tRNA (guanine(37)-N(1))-methyltransferase (C53A5.17) in Caenorhabditis elegans

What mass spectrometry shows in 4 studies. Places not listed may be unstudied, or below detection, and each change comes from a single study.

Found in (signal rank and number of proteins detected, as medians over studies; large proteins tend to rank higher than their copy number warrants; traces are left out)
- young adult: rank 2200 of 4900 (1 study)
- L4 larva: rank 3600 of 6000 (1 study)
- whole body: rank 3600 of 5300 (3 studies, 3500 to 4100)

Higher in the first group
- ncl-1 RNAi vs control RNAi at adult day 2, in whole adult Caenorhabditis elegans worms fed E. coli HT115: 1.7x (n=5)
- ncl-1 RNAi vs control RNAi at adult day 6, in whole adult Caenorhabditis elegans worms fed E. coli HT115: 1.7x (n=5)
- ncl-1 RNAi vs control RNAi at adult day 12, in whole adult Caenorhabditis elegans worms fed E. coli HT115: 1.9x (n=5)